== Tubulin gamma chain (TUBG2), Sus scrofa [A0A287BRH5] ==

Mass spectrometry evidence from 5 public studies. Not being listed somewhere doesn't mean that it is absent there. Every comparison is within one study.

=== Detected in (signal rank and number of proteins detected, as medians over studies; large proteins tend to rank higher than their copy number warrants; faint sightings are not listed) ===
- pancreatic ductal organoids — no. 1500 of 8300 (1 study)
- granulosa cells — no. 1500 of 3100 (1 study)
- pancreas — no. 2600 of 6900 (1 study)
- caudate nucleus — no. 2400 of 5100 (1 study)
- lung — no. 3200 of 6100 (1 study)